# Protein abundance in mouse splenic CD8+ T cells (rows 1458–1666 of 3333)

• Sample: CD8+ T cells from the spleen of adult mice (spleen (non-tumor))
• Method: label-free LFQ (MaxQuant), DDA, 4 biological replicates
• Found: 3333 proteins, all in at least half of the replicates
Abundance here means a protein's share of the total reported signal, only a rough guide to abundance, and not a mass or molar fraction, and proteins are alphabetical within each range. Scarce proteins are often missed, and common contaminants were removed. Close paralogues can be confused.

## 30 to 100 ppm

| Gene name | Protein id | Protein |
| --- | --- | --- |
| Abhd14b | Q8VCR7 | Putative protein-lysine deacylase ABHD14B |
| Acad9 | Q8JZN5 | Complex I assembly factor ACAD9, mitochondrial |
| Acbd3 | Q8BMP6 | Golgi resident protein GCP60 |
| Acp1 | Q9D358 | Low molecular weight phosphotyrosine protein phosphatase |
| Afg2a | Q3UMC0 | ATPase family gene 2 protein homolog A |
| Ago2 | Q8CJG0 | Protein argonaute-2 |
| Aifm1 | Q9Z0X1 | Apoptosis-inducing factor 1, mitochondrial |
| Aldh16a1 | Q571I9 | Aldehyde dehydrogenase family 16 member A1 |
| Aldh6a1 | Q9EQ20 | Methylmalonate-semialdehyde/malonate-semialdehyde dehydrogenase [acylating], mitochondrial |
| Ap2a1 | P17426 | AP-2 complex subunit alpha-1 |
| Appl1 | Q8K3H0 | DCC-interacting protein 13-alpha |
| Arf5 | P84084 | ADP-ribosylation factor 5 |
| Arfgap1 | Q9EPJ9 | ADP-ribosylation factor GTPase-activating protein 1 |
| Arhgap30 | Q640N3 | Rho GTPase-activating protein 30 |
| Arl3 | Q9WUL7 | ADP-ribosylation factor-like protein 3 |
| Arpp19 | P56212 | cAMP-regulated phosphoprotein 19 |
| As3mt | Q91WU5 | Arsenite methyltransferase |
| Ash2l | Q91X20 | Set1/Ash2 histone methyltransferase complex subunit ASH2 |
| Atg5 | Q99J83 | Autophagy protein 5 |
| Atp5me | Q06185 | ATP synthase F(0) complex subunit e, mitochondrial |
| Atxn10 | P28658 | Ataxin-10 |
| Bax | Q07813 | Apoptosis regulator BAX |
| Bccip | Q9CWI3 | BRCA2 and CDKN1A-interacting protein |
| Brd2 | Q7JJ13 | Bromodomain-containing protein 2 |
| Brd4 | Q9ESU6 | Bromodomain-containing protein 4 |
| Brix1 | Q9DCA5 | Ribosome biogenesis protein BRX1 homolog |
| Bud31 | Q6PGH1 | Protein BUD31 homolog |
| Canx | P35564 | Calnexin |
| Carm1 | Q9WVG6 | Histone-arginine methyltransferase CARM1 |
| Casp3 | P70677 | Caspase-3 |
| Ccdc12 | Q8R344 | Coiled-coil domain-containing protein 12 |
| Ccdc22 | Q9JIG7 | Coiled-coil domain-containing protein 22 |
| Ccm2 | Q8K2Y9 | Cerebral cavernous malformations protein 2 homolog |
| Cd48 | P18181 | CD48 antigen |
| Cdkn2aip | Q8BI72 | CDKN2A-interacting protein |
| Cep250 | Q60952 | Centrosome-associated protein CEP250 |
| Chchd2 | Q9D1L0 | Coiled-coil-helix-coiled-coil-helix domain-containing protein 2 |
| Cmas | Q99KK2 | N-acylneuraminate cytidylyltransferase |
| Cnbp | P53996 | CCHC-type zinc finger nucleic acid binding protein |
| Cnot2 | Q8C5L3 | CCR4-NOT transcription complex subunit 2 |
| Cpsf1 | Q9EPU4 | Cleavage and polyadenylation specificity factor subunit 1 |
| Creb1 | Q01147 | Cyclic AMP-responsive element-binding protein 1 |
| Crot | Q9DC50 | Peroxisomal carnitine O-octanoyltransferase |
| Ctr9 | Q62018 | RNA polymerase-associated protein CTR9 homolog |
| Ctsz | Q9WUU7 | Cathepsin Z |
| Cul4b | A2A432 | Cullin-4B |
| Cyth4 | Q80YW0 | Cytohesin-4 |
| Daxx | O35613 | Death domain-associated protein 6 |
| Dcp1a | Q91YD3 | mRNA-decapping enzyme 1A |
| Dcun1d1 | Q9QZ73 | DCN1-like protein 1 |
| Ddost | O54734 | Dolichyl-diphosphooligosaccharide--protein glycosyltransferase 48 kDa subunit |
| Decr1 | Q9CQ62 | 2,4-dienoyl-CoA reductase [(3E)-enoyl-CoA-producing], mitochondrial |
| Dguok | Q9QX60 | Deoxyguanosine kinase, mitochondrial |
| Dr1 | Q91WV0 | Protein Dr1 |
| Drap1 | Q9D6N5 | Dr1-associated corepressor |
| Dtx3l | Q3UIR3 | E3 ubiquitin-protein ligase DTX3L |
| Dtymk | P97930 | Thymidylate kinase |
| Dus3l | Q91XI1 | tRNA-dihydrouridine(47) synthase [NAD(P)(+)]-like |
| Eif1ad16 | J3QPI8 | Eukaryotic translation initiation factor 4C |
| Eif1ax | Q8BMJ3 | Eukaryotic translation initiation factor 1A, X-chromosomal |
| Eif5b | Q05D44 | Eukaryotic translation initiation factor 5B |
| Elac2 | Q80Y81 | Zinc phosphodiesterase ELAC protein 2 |
| Exosc1 | Q9DAA6 | Exosome complex component CSL4 |
| Fli1 | P26323 | Friend leukemia integration 1 transcription factor |
| Fnta | Q61239 | Protein farnesyltransferase/geranylgeranyltransferase type-1 subunit alpha |
| Fubp3 | A2AJ72 | Far upstream element (FUSE) binding protein 3 |
| Gclc | P97494 | Glutamate--cysteine ligase catalytic subunit |
| Gm20425 | E9Q035 |  |
| Gmppa | Q922H4 | Mannose-1-phosphate guanylyltransferase regulatory subunit alpha |
| Gmpr2 | Q99L27 | GMP reductase 2 |
| Gorasp2 | Q99JX3 | Golgi reassembly-stacking protein 2 |
| Grwd1 | Q810D6 | Glutamate-rich WD repeat-containing protein 1 |
| Gsto1 | O09131 | Glutathione S-transferase omega-1 |
| Gusb | P12265 | Beta-glucuronidase |
| Hdhd2 | Q3UGR5 | Haloacid dehalogenase-like hydrolase domain-containing protein 2 |
| Herc4 | Q6PAV2 | Probable E3 ubiquitin-protein ligase HERC4 |
| Idi1 | P58044 | Isopentenyl-diphosphate Delta-isomerase 1 |
| Ifit1 | Q64282 | Antiviral innate immune response effector IFIT1 |
| Igbp1 | Q61249 | Immunoglobulin-binding protein 1 |
| Ikbkg | O88522 | NF-kappa-B essential modulator |
| Ints3 | Q7TPD0 | Integrator complex subunit 3 |
| Irf3 | P70671 | Interferon regulatory factor 3 |
| Irgm1 | Q60766 | Immunity-related GTPase family M protein 1 |
| Iws1 | Q8C1D8 | Protein IWS1 homolog |
| Kif5b | Q61768 | Kinesin-1 heavy chain |
| Lamtor3 | O88653 | Ragulator complex protein LAMTOR3 |
| Lef1 | P27782 | Lymphoid enhancer-binding factor 1 |
| Lig1 | P37913 | DNA ligase 1 |
| Lrch4 | Q921G6 | Leucine-rich repeat and calponin homology domain-containing protein 4 |
| Lsm6 | P62313 | U6 snRNA-associated Sm-like protein LSm6 |
| Macrod1 | Q922B1 | ADP-ribose glycohydrolase MACROD1 |
| Man2c1 | Q91W89 | Alpha-mannosidase 2C1 |
| Manba | Q8K2I4 | Beta-mannosidase |
| Map2k4 | P47809 | Dual specificity mitogen-activated protein kinase kinase 4 |
| Memo1 | Q91VH6 | Protein MEMO1 |
| Mob4 | Q6PEB6 | MOB-like protein phocein |
| Mocs3 | A2BDX3 | Adenylyltransferase and sulfurtransferase MOCS3 |
| Mpst | Q99J99 | 3-mercaptopyruvate sulfurtransferase |
| Myo5a | Q99104 | Unconventional myosin-Va |
| Naxd | Q9CZ42 | ATP-dependent (S)-NAD(P)H-hydrate dehydratase |
| Nck1 | Q99M51 | SH2/SH3 adapter protein Nck1 |
| Ncoa5 | Q91W39 | Nuclear receptor coactivator 5 |
| Ndrg3 | Q9QYF9 | Protein NDRG3 |
| Ndufa2 | Q9CQ75 | NADH dehydrogenase [ubiquinone] 1 alpha subcomplex subunit 2 |
| Ndufa5 | Q9CPP6 | NADH dehydrogenase [ubiquinone] 1 alpha subcomplex subunit 5 |
| Ndufs5 | Q99LY9 | NADH dehydrogenase [ubiquinone] iron-sulfur protein 5 |
| Ndufs8 | Q8K3J1 | NADH dehydrogenase [ubiquinone] iron-sulfur protein 8, mitochondrial |
| Ndufv3 | Q3U422 | NADH:ubiquinone oxidoreductase core subunit V3 |
| Nek9 | Q8K1R7 | Serine/threonine-protein kinase Nek9 |
| Nfatc2ip | O09130 | NFATC2-interacting protein |
| Nifk | Q91VE6 | MKI67 FHA domain-interacting nucleolar phosphoprotein |
| Nipsnap2 | O55126 | Protein NipSnap homolog 2 |
| Nipsnap3b | Q9CQE1 | Protein NipSnap homolog 3B |
| Nmt1 | O70310 | Glycylpeptide N-tetradecanoyltransferase 1 |
| Noc4l | Q8BHY2 | Nucleolar complex protein 4 homolog |
| Nol6 | Q8R5K4 | Nucleolar protein 6 |
| Nploc4 | P60670 | Nuclear protein localization protein 4 homolog |
| Nt5c3a | Q9D020 | Cytosolic 5'-nucleotidase 3A |
| Nub1 | P54729 | NEDD8 ultimate buster 1 |
| Nubp2 | Q9R061 | Cytosolic Fe-S cluster assembly factor NUBP2 |
| Nudt16 | Q6P3D0 | U8 snoRNA-decapping enzyme |
| Nup210 | Q9QY81 | Nuclear pore membrane glycoprotein 210 |
| Nup35 | Q8R4R6 | Nucleoporin NUP35 |
| Nup37 | Q9CWU9 | Nucleoporin Nup37 |
| Nup85 | Q8R480 | Nuclear pore complex protein Nup85 |
| Osbp | Q3B7Z2 | Oxysterol-binding protein 1 |
| Paf1 | Q8K2T8 | RNA polymerase II-associated factor 1 homolog |
| Papola | Q61183 | Poly(A) polymerase alpha |
| Parvg | Q9ERD8 | Gamma-parvin |
| Pbdc1 | Q9D0B6 | Protein PBDC1 |
| Pcca | Q91ZA3 | Propionyl-CoA carboxylase alpha chain, mitochondrial |
| Pde12 | Q3TIU4 | 2',5'-phosphodiesterase 12 |
| Pfdn4 | E9Q6U4 | Prefoldin subunit 4 |
| Pgm3 | Q9CYR6 | Phosphoacetylglucosamine mutase |
| Pgp | Q8CHP8 | Glycerol-3-phosphate phosphatase |
| Pkn1 | P70268 | Serine/threonine-protein kinase N1 |
| Pld3 | O35405 | 5'-3' exonuclease PLD3 |
| Polr2b | Q8CFI7 | DNA-directed RNA polymerase II subunit RPB2 |
| Polr2e | Q80UW8 | DNA-directed RNA polymerases I, II, and III subunit RPABC1 |
| Polr2m | A0A3B2WBC6 | Polymerase (RNA) II (DNA directed) polypeptide M |
| Ppat | Q8CIH9 | Amidophosphoribosyltransferase |
| Ppp1cc | P63087 | Serine/threonine-protein phosphatase PP1-gamma catalytic subunit |
| Ppp1r14b | Q62084 | Protein phosphatase 1 regulatory subunit 14B |
| Ppp2r1b | Q7TNP2 | Serine/threonine-protein phosphatase 2A 65 kDa regulatory subunit A beta isoform |
| Ppp5c | Q60676 | Serine/threonine-protein phosphatase 5 |
| Prkar2a | P12367 | cAMP-dependent protein kinase type II-alpha regulatory subunit |
| Prpf38b | Q80SY5 | Pre-mRNA-splicing factor 38B |
| Prpsap1 | Q9D0M1 | Phosphoribosyl pyrophosphate synthase-associated protein 1 |
| Psmf1 | Q8BHL8 | Proteasome inhibitor PI31 subunit |
| Pwp2 | Q8BU03 | Periodic tryptophan protein 2 homolog |
| Rab8a | P55258 | Ras-related protein Rab-8A |
| Rabep2 | Q91WG2 | Rab GTPase-binding effector protein 2 |
| Rabif | Q91X96 | Guanine nucleotide exchange factor MSS4 |
| Rap2c | Q8BU31 | Ras-related protein Rap-2c |
| Rassf5 | Q5EBH1 | Ras association domain-containing protein 5 |
| Rbm17 | Q8JZX4 | Splicing factor 45 |
| Rbm22 | Q8BHS3 | Pre-mRNA-splicing factor RBM22 |
| Rbmxl1/Rbmx | Q91VM5 | RNA binding motif protein, X-linked-like-1 |
| Rexo2 | Q9D8S4 | Oligoribonuclease, mitochondrial |
| Rfc2 | Q9WUK4 | Replication factor C subunit 2 |
| Rnaseh2a | Q9CWY8 | Ribonuclease H2 subunit A |
| Rpe | Q8VEE0 | Ribulose-phosphate 3-epimerase |
| Rpl29 | P47915 | Large ribosomal subunit protein eL29 |
| Rpl35a | O55142 | Large ribosomal subunit protein eL33 |
| Rpn1 | Q91YQ5 | Dolichyl-diphosphooligosaccharide--protein glycosyltransferase subunit 1 |
| Rpp30 | O88796 | Ribonuclease P protein subunit p30 |
| Sec24b | Q80ZX0 | SEC24 homolog B, COPII coat complex component |
| Selenoh | Q3UQA7 | Selenoprotein H |
| Sh3glb2 | Q8R3V5 | Endophilin-B2 |
| Slc3a2 | P10852 | Amino acid transporter heavy chain SLC3A2 |
| Smad2 | Q62432 | Mothers against decapentaplegic homolog 2 |
| Smc1a | Q9CU62 | Structural maintenance of chromosomes protein 1A |
| Snap29 | Q9ERB0 | Synaptosomal-associated protein 29 |
| Snrpb2 | Q9CQI7 | U2 small nuclear ribonucleoprotein B'' |
| Sra1 | Q80VJ2 | Steroid receptor RNA activator 1 |
| Srp68 | Q8BMA6 | Signal recognition particle subunit SRP68 |
| Srsf9 | Q9D0B0 | Serine/arginine-rich splicing factor 9 |
| Ssr4 | Q62186 | Translocon-associated protein subunit delta |
| Ssu72 | Q9CY97 | RNA polymerase II subunit A C-terminal domain phosphatase SSU72 |
| Stk17b | Q8BG48 | Serine/threonine-protein kinase 17B |
| Stoml2 | Q99JB2 | Stomatin-like protein 2, mitochondrial |
| Stxbp2 | Q64324 | Syntaxin-binding protein 2 |
| Suox | Q8R086 | Sulfite oxidase, mitochondrial |
| Thoc6 | Q5U4D9 | THO complex subunit 6 homolog |
| Tmpo | Q61033 | Lamina-associated polypeptide 2, isoforms alpha/zeta |
| Tmsb15b1 | A2AF33 | Thymosin beta |
| Tpd52 | Q62393 | Tumor protein D52 |
| Tprkb | Q8QZZ7 | EKC/KEOPS complex subunit Tprkb |
| Trmt61a | Q80XC2 | tRNA (adenine(58)-N(1))-methyltransferase catalytic subunit TRMT61A |
| Ttr | P07309 | Transthyretin |
| Tubg1 | P83887 | Tubulin gamma-1 chain |
| Txn2 | P97493 | Thioredoxin, mitochondrial |
| Txndc12 | Q9CQU0 | Thioredoxin domain-containing protein 12 |
| Ubap2l | Q80X50 | Ubiquitin-associated protein 2-like |
| Ubxn1 | Q922Y1 | UBX domain-containing protein 1 |
| Ubxn7 | Q6P5G6 | UBX domain-containing protein 7 |
| Ufc1 | Q9CR09 | Ubiquitin-fold modifier-conjugating enzyme 1 |
| Uqcrq | Q9CQ69 | Cytochrome b-c1 complex subunit 8 |
| Usp15 | Q8R5H1 | Ubiquitin carboxyl-terminal hydrolase 15 |
| Usp4 | P35123 | Ubiquitin carboxyl-terminal hydrolase 4 |
| Usp47 | Q8BY87 | Ubiquitin carboxyl-terminal hydrolase 47 |
| Utrn | E9Q6R7 | Utrophin |
| Vps25 | Q9CQ80 | Vacuolar protein-sorting-associated protein 25 |
| Vps36 | Q91XD6 | Vacuolar protein-sorting-associated protein 36 |
| Wbp11 | Q923D5 | WW domain-binding protein 11 |
| Wtap | Q9ER69 | Pre-mRNA-splicing regulator WTAP |
| Zc3h14 | Q8BJ05 | Zinc finger CCCH domain-containing protein 14 |
| Zc3h4 | Q6ZPZ3 | Zinc finger CCCH domain-containing protein 4 |
| Zranb2 | Q9R020 | Zinc finger Ran-binding domain-containing protein 2 |